## Oryza sativa Os01g0913100 (Os01g0913100 protein)

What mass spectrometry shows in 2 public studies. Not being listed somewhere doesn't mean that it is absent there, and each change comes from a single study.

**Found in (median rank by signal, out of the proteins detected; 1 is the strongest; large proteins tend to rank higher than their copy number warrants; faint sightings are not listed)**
  seed [rank 1300 of 6000 (1 study)]
  shoot [rank 2300 of 4300 (1 study)]
  shoot (Oryza sativa with Rhizoctonia solani) [rank 2400 of 4300 (1 study)]